== PA3675 DUF4197 domain-containing protein, Pseudomonas aeruginosa ==

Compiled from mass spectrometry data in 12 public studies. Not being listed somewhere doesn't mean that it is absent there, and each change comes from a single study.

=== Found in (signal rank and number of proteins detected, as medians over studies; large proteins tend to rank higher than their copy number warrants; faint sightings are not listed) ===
cultured cells (Pseudomonas aeruginosa with Pseudomonas phage WCHPA-P1) [rank 710 of 3400 (1 study)]
cultured cells (Pseudomonas aeruginosa with Pseudomonas phage phiKZ) [rank 960 of 3300 (1 study)]
cultured cells [rank 1200 of 3300 (7 studies, 470 to 2100)]
intracellular in epithelial cells (Pseudomonas aeruginosa with Homo sapiens) [rank 1600 of 4200 (1 study)]

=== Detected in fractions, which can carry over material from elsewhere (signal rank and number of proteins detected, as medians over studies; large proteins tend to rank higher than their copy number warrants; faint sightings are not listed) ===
cultured cells, cell surface [rank 220 of 930 (1 study)]
cultured cells, extracellular vesicles [rank 410 of 1800 (1 study)]
cultured cells, soluble fraction [rank 550 of 2200 (1 study)]

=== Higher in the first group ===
Pseudomonas aeruginosa cultured in LB medium to early stationary phase; oxaborole-resistant mutant 5 vs wild type: 1.8-fold (n=4)
Pseudomonas aeruginosa cultured in LB medium to early stationary phase; oxaborole-resistant mutant 7 vs wild type: 1.6-fold (n=4)
Pseudomonas aeruginosa cultured in LB medium to early stationary phase; oxaborole-resistant mutant 10 vs wild type: 1.7-fold (n=4)
Pseudomonas aeruginosa cultured in LB medium to early stationary phase; oxaborole-resistant mutant 11 vs wild type: 1.9-fold (n=4)

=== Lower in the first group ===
Pseudomonas aeruginosa clinical isolate LESB58 grown in cation-adjusted Mueller-Hinton broth; aztreonam (4 h) vs untreated 4 h control: 2.2-fold (n=4)
Pseudomonas aeruginosa clinical isolate LESB58 grown in cation-adjusted Mueller-Hinton broth; carbenicillin (4 h) vs untreated 4 h control: 1.7-fold (n=4)
Pseudomonas aeruginosa clinical isolate LESB58 grown in cation-adjusted Mueller-Hinton broth; piperacillin (4 h) vs untreated 4 h control: 2.3-fold (n=4)
Pseudomonas aeruginosa PAO1 cells; 10 µM D3 vs DMSO: 1.8-fold (n=4)